== prohibitin (XP_020922794.1) in Sus scrofa ==

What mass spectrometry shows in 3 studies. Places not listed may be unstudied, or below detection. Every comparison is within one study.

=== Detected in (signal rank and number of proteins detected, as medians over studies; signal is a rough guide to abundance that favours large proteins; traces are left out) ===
  heart [#280 of 1300 (2 studies, 260 to 310)]
  muscle satellite cells [#490 of 2700 (1 study)]
  skeletal muscle (thigh) [#410 of 1700 (1 study)]
  skeletal muscle [#420 of 1800 (2 studies, 370 to 480)]
  skeletal muscle (upper arm) [#410 of 1600 (1 study)]
  biceps femoris muscle [#400 of 910 (1 study)]
  triceps brachii muscle [#580 of 950 (1 study)]